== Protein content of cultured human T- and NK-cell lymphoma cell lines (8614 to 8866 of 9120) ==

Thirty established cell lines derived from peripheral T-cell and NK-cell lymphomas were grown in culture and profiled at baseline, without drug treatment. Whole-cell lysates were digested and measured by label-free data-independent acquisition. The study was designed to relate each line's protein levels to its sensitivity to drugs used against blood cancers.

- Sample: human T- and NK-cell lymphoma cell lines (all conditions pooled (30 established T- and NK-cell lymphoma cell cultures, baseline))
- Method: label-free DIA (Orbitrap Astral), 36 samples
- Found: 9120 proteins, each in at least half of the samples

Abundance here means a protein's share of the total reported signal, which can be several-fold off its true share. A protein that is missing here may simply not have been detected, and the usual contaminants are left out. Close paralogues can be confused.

Gene,Protein,Abundance (ppm)
CDC25A,M-phase inducer phosphatase 1,1.2
ZNF331,Zinc finger protein 331,1.2
IGFBP2,Insulin-like growth factor-binding protein 2,1.2
CHRNA5,Neuronal acetylcholine receptor subunit alpha-5,1.2
ADIPOR1,Adiponectin receptor protein 1,1.2
MYBPC2,"Myosin-binding protein C, fast-type",1.2
GMPR,GMP reductase 1,1.2
EP400P1,Putative EP400-like protein,1.2
PEX5L,PEX5-related protein,1.2
CLMN,Calmin,1.2
ABCG2,Broad substrate specificity ATP-binding cassette transporter ABCG2,1.2
ZNF667,Zinc finger protein 667,1.2
GADD45A,Growth arrest and DNA damage-inducible protein GADD45 alpha,1.2
FAN1,Fanconi-associated nuclease 1,1.2
SOBP,Sine oculis-binding protein homolog,1.2
ZNF532,Zinc finger protein 532,1.2
SH2D3A,SH2 domain-containing protein 3A,1.2
RAB6B,Ras-related protein Rab-6B,1.2
EPOP,Elongin BC and Polycomb repressive complex 2-associated protein,1.2
ZNF85,Zinc finger protein 85,1.2
EPDR1,Mammalian ependymin-related protein 1,1.2
PEX26,Peroxisome assembly protein 26,1.2
DEPDC1,DEP domain-containing protein 1A,1.2
UPF3A,Regulator of nonsense transcripts 3A,1.2
ATP8A1,Phospholipid-transporting ATPase IA,1.2
ZEB1,Zinc finger E-box-binding homeobox 1,1.2
EXD2,Exonuclease 3'-5' domain-containing protein 2,1.2
SUCO,SUN domain-containing ossification factor,1.2
AKAP7,A-kinase anchor protein 7 isoform gamma,1.2
LINS1,Protein Lines homolog 1,1.2
RASGRP4,RAS guanyl-releasing protein 4,1.2
TSPAN5,Tetraspanin-5,1.2
ZNF317,Zinc finger protein 317,1.2
MAP2,Microtubule-associated protein 2,1.2
SRC,Proto-oncogene tyrosine-protein kinase Src,1.2
TLCD3A,TLC domain-containing protein 3A,1.2
DNAJC25,DnaJ homolog subfamily C member 25,1.2
FLRT3,Leucine-rich repeat transmembrane protein FLRT3,1.2
DEF8,Differentially expressed in FDCP 8 homolog,1.2
SIDT2,SID1 transmembrane family member 2,1.2
ZNF691,Zinc finger protein 691,1.2
BCLAF3,BCLAF1 and THRAP3 family member 3,1.2
ZNF557,Zinc finger protein 557,1.2
ARHGEF3,Rho guanine nucleotide exchange factor 3,1.2
SETD9,SET domain-containing protein 9,1.2
ST6GAL1,"Beta-galactoside alpha-2,6-sialyltransferase 1",1.2
TAF11,Transcription initiation factor TFIID subunit 11,1.2
GFI1,Zinc finger protein Gfi-1,1.2
METTL25B,Methyltransferase-like protein 25B,1.2
SPIN2B,Spindlin-2B,1.2
KCTD13,BTB/POZ domain-containing adapter for CUL3-mediated RhoA degradation protein 1,1.2
TPGS2,Tubulin polyglutamylase complex subunit 2,1.2
PELI1,E3 ubiquitin-protein ligase pellino homolog 1,1.2
AMOT,Angiomotin,1.2
DLG5,Disks large homolog 5,1.2
ZNF136,Zinc finger protein 136,1.2
ZNF224,Zinc finger protein 224,1.2
SLC41A1,Solute carrier family 41 member 1,1.2
SMUG1,Single-strand selective monofunctional uracil DNA glycosylase,1.2
FAM110B,Protein FAM110B,1.1
MCUB,"Calcium uniporter regulatory subunit MCUb, mitochondrial",1.1
DNAJC15,DnaJ homolog subfamily C member 15,1.1
NR2F2,COUP transcription factor 2,1.1
SLC66A2,Solute carrier family 66 member 2,1.1
TSHZ1,Teashirt homolog 1,1.1
CCDC106,Coiled-coil domain-containing protein 106,1.1
ZNF692,Zinc finger protein 692,1.1
KAZN,Kazrin,1.1
NCKAP5L,Nck-associated protein 5-like,1.1
KATNIP,Katanin-interacting protein,1.1
MCU,"Calcium uniporter protein, mitochondrial",1.1
PLXNC1,Plexin-C1,1.1
ATG16L2,Protein Atg16l2,1.1
ZNF551,Zinc finger protein 551,1.1
PIGB,"GPI alpha-1,2-mannosyltransferase 3",1.1
PLD2,Phospholipase D2,1.1
MEGF8,Multiple epidermal growth factor-like domains protein 8,1.1
TTC7B,Tetratricopeptide repeat protein 7B,1.1
SLC25A13,"Electrogenic aspartate/glutamate antiporter SLC25A13, mitochondrial",1.1
ZNF142,Zinc finger protein 142,1.1
ABTB3,Ankyrin repeat- and BTB/POZ domain-containing protein 3,1.1
KLHL15,Kelch-like protein 15,1.1
PAQR3,Progestin and adipoQ receptor family member 3,1.1
CLOCK,Circadian locomoter output cycles protein kaput,1.1
AFAP1,Actin filament-associated protein 1,1.1
LETM2,"LETM1 domain-containing protein LETM2, mitochondrial",1.1
SYTL1,Synaptotagmin-like protein 1,1.1
CYP4V2,Cytochrome P450 4V2,1.1
KANK1,KN motif and ankyrin repeat domain-containing protein 1,1.1
CHN2,Beta-chimaerin,1.1
PRR5,Proline-rich protein 5,1.1
CCDC71,Coiled-coil domain-containing protein 71,1.1
GGT7,Glutathione hydrolase 7,1.1
FOSL1,Fos-related antigen 1,1.1
TJP1,Tight junction protein 1,1.1
KDM7A,Lysine-specific demethylase 7A,1.1
APLP1,Amyloid beta precursor like protein 1,1.1
COLGALT2,Procollagen galactosyltransferase 2,1.1
PNRC1,Proline-rich nuclear receptor coactivator 1,1.1
PGBD1,PiggyBac transposable element-derived protein 1,1.1
RFESD,Rieske domain-containing protein,1.1
ABHD15,Protein ABHD15,1.1
CGRRF1,Cell growth regulator with RING finger domain protein 1,1.1
SLFN13,Schlafen family member 13,1.1
SOCS1,Suppressor of cytokine signaling 1,1.1
ZNF446,Zinc finger protein 446,1.1
AZIN1,Antizyme inhibitor 1,1.1
TCHH,Trichohyalin,1.1
ORAI1,Calcium release-activated calcium channel protein 1,1.1
STK40,Serine/threonine-protein kinase 40,1.1
PDE3B,"cGMP-inhibited 3',5'-cyclic phosphodiesterase 3B",1.1
B4GALNT1,"Beta-1,4 N-acetylgalactosaminyltransferase 1",1.1
FAM199X,Protein FAM199X,1.1
RTL10,Protein Bop,1.1
SANBR,SANT and BTB domain regulator of class switch recombination,1.1
TIGD1,Tigger transposable element-derived protein 1,1.1
GIMAP4,GTPase IMAP family member 4,1.1
OSBPL7,Oxysterol-binding protein-related protein 7,1.1
AMER1,APC membrane recruitment protein 1,1.1
PPP2R2B,Serine/threonine-protein phosphatase 2A 55 kDa regulatory subunit B beta isoform,1.1
UBD,Ubiquitin D,1.1
TPST2,Protein-tyrosine sulfotransferase 2,1.1
STX2,Syntaxin-2,1.1
DAAM2,Disheveled-associated activator of morphogenesis 2,1.1
P4HA2,Prolyl 4-hydroxylase subunit alpha-2,1.1
GAS2L3,GAS2-like protein 3,1.1
METTL22,Methyltransferase-like protein 22,1.1
ID3,DNA-binding protein inhibitor ID-3,1
PLEKHG1,Pleckstrin homology domain-containing family G member 1,1
MYO5C,Unconventional myosin-Vc,1
NDUFA11,NADH dehydrogenase [ubiquinone] 1 alpha subcomplex subunit 11,1
FAM135A,Protein FAM135A,1
HELQ,Helicase POLQ-like,1
ZNF773,Zinc finger protein 773,1
VLDLR,Very low-density lipoprotein receptor,1
HSPG2,Basement membrane-specific heparan sulfate proteoglycan core protein,1
TMEM106A,Transmembrane protein 106A,1
KCNQ5,Potassium voltage-gated channel subfamily KQT member 5,1
MTF1,Metal regulatory transcription factor 1,1
ZNF3,Zinc finger protein 3,1
TIMM22,Mitochondrial import inner membrane translocase subunit Tim22,1
DUSP5,Dual specificity protein phosphatase 5,1
SLC2A13,Proton myo-inositol cotransporter,1
CLSTN3,Calsyntenin-3,1
ENTPD4,Ectonucleoside triphosphate diphosphohydrolase 4,1
HLX,H2.0-like homeobox protein,1
KIAA1958,Uncharacterized protein KIAA1958,1
PELI2,E3 ubiquitin-protein ligase pellino homolog 2,1
ZNF280D,Zinc finger protein 280D,1
RFX3,Transcription factor RFX3,1
GPR183,G-protein coupled receptor 183,1
DCLRE1A,DNA cross-link repair 1A protein,1
ATP9A,Probable phospholipid-transporting ATPase IIA,1
B3GALNT2,"UDP-GalNAc:beta-1,3-N-acetylgalactosaminyltransferase 2",1
FUT7,"Alpha-(1,3)-fucosyltransferase 7",1
MFSD14B,Hippocampus abundant transcript-like protein 1,1
TNKS2,Poly [ADP-ribose] polymerase tankyrase-2,1
TCP11L2,T-complex protein 11-like protein 2,1
ZNF385A,Zinc finger protein 385A,1
SLC25A30,Kidney mitochondrial carrier protein 1,0.99
DIPK1A,Divergent protein kinase domain 1A,0.99
BMPR2,Bone morphogenetic protein receptor type-2,0.98
PKD2,Polycystin-2,0.98
AKIP1,A-kinase-interacting protein 1,0.98
RITA1,RBPJ-interacting and tubulin-associated protein 1,0.98
EPHB3,Ephrin type-B receptor 3,0.97
ZDHHC12,Palmitoyltransferase ZDHHC12,0.97
BDP1,Transcription factor TFIIIB component B'' homolog,0.97
RTP4,Receptor-transporting protein 4,0.97
HSD3B7,3 beta-hydroxysteroid dehydrogenase type 7,0.97
SMOX,Spermine oxidase,0.97
TAF13,Transcription initiation factor TFIID subunit 13,0.97
CENPN,Centromere protein N,0.97
DYRK2,Dual specificity tyrosine-phosphorylation-regulated kinase 2,0.97
MTSS1,Protein MTSS 1,0.96
GRK5,G protein-coupled receptor kinase 5,0.96
ARHGAP24,Rho GTPase-activating protein 24,0.96
PLEKHA1,Pleckstrin homology domain-containing family A member 1,0.96
FUT4,"Alpha-(1,3)-fucosyltransferase 4",0.96
ZC3H6,Zinc finger CCCH domain-containing protein 6,0.96
PIM3,Serine/threonine-protein kinase pim-3,0.96
SFXN3,Sideroflexin-3,0.95
GPANK1,G patch domain and ankyrin repeat-containing protein 1,0.94
KRT18,"Keratin, type I cytoskeletal 18",0.94
RAB11FIP3,Rab11 family-interacting protein 3,0.94
COPS9,COP9 signalosome complex subunit 9,0.94
ARID5B,AT-rich interactive domain-containing protein 5B,0.94
CD96,T-cell surface protein tactile,0.94
TADA2A,Transcriptional adapter 2-alpha,0.93
NXN,Nucleoredoxin,0.93
TNFRSF11A,Tumor necrosis factor receptor superfamily member 11A,0.93
KLHL21,Kelch-like protein 21,0.93
SLC4A4,Electrogenic sodium bicarbonate cotransporter 1,0.93
TEAD3,Transcriptional enhancer factor TEF-5,0.93
BRWD3,Bromodomain and WD repeat-containing protein 3,0.93
BTBD7,BTB/POZ domain-containing protein 7,0.93
ZNF518A,Zinc finger protein 518A,0.92
TMEM120B,Transmembrane protein 120B,0.92
MFSD8,Major facilitator superfamily domain-containing protein 8,0.92
FAM200C,Protein FAM200C,0.92
SLC9B2,Sodium/hydrogen exchanger 9B2,0.92
OTUD1,OTU domain-containing protein 1,0.92
LRP12,Low-density lipoprotein receptor-related protein 12,0.91
AHI1,Jouberin,0.91
KIAA0753,Protein moonraker,0.91
PSEN2,Presenilin-2,0.91
RBMS2,"RNA-binding motif, single-stranded-interacting protein 2",0.91
BMPR1A,Bone morphogenetic protein receptor type-1A,0.9
ADAM15,Disintegrin and metalloproteinase domain-containing protein 15,0.9
POSTN,Periostin,0.9
SYN1,Synapsin-1,0.9
CCNYL1,Cyclin-Y-like protein 1,0.9
KIRREL2,Kin of IRRE-like protein 2,0.9
MTMR8,"Phosphatidylinositol-3,5-bisphosphate 3-phosphatase MTMR8",0.89
KLHL17,Kelch-like protein 17,0.89
MPC2,Mitochondrial pyruvate carrier 2,0.89
TMC6,Transmembrane channel-like protein 6,0.89
BCL2L11,Bcl-2-like protein 11,0.88
TSPAN33,Tetraspanin-33,0.88
KRBOX5,KRAB domain-containing protein 5,0.88
REV1,DNA repair protein REV1,0.88
ZNF250,Zinc finger protein 250,0.88
CHFR,E3 ubiquitin-protein ligase CHFR,0.88
PCED1B,PC-esterase domain-containing protein 1B,0.88
LOXL3,Lysyl oxidase homolog 3,0.88
TNFAIP1,BTB/POZ domain-containing adapter for CUL3-mediated RhoA degradation protein 2,0.87
SLC35A3,UDP-N-acetylglucosamine transporter,0.87
RASA3,Ras GTPase-activating protein 3,0.87
CARD6,Caspase recruitment domain-containing protein 6,0.87
MTERF2,"Transcription termination factor 2, mitochondrial",0.87
IL6ST,Interleukin-6 receptor subunit beta,0.87
ZSWIM6,Zinc finger SWIM domain-containing protein 6,0.87
GAREM1,GRB2-associated and regulator of MAPK protein 1,0.87
LRIG3,Leucine-rich repeats and immunoglobulin-like domains protein 3,0.86
KLHL23,Kelch-like protein 23,0.86
RNF19A,E3 ubiquitin-protein ligase RNF19A,0.86
ZMYM5,Zinc finger MYM-type protein 5,0.86
MYO1B,Unconventional myosin-Ib,0.86
FN1,Fibronectin,0.85
SLC25A40,Mitochondrial glutathione transporter SLC25A40,0.85
HOXB9,Homeobox protein Hox-B9,0.85
PPP1R3E,Protein phosphatase 1 regulatory subunit 3E,0.85
INPP5E,Phosphatidylinositol polyphosphate 5-phosphatase type IV,0.85
ZC4H2,Zinc finger C4H2 domain-containing protein,0.85
ZNF611,Zinc finger protein 611,0.85
LZTS2,Leucine zipper putative tumor suppressor 2,0.85
ALG14,UDP-N-acetylglucosamine transferase subunit ALG14,0.85
CCNI,Cyclin-I,0.84
CRMP1,Dihydropyrimidinase-related protein 1,0.84
SH2D1B,SH2 domain-containing protein 1B,0.84
MRFAP1L1,MORF4 family-associated protein 1-like 1,0.84
PDE8A,"High affinity cAMP-specific and IBMX-insensitive 3',5'-cyclic phosphodiesterase 8A",0.84
SLC12A6,Solute carrier family 12 member 6,0.83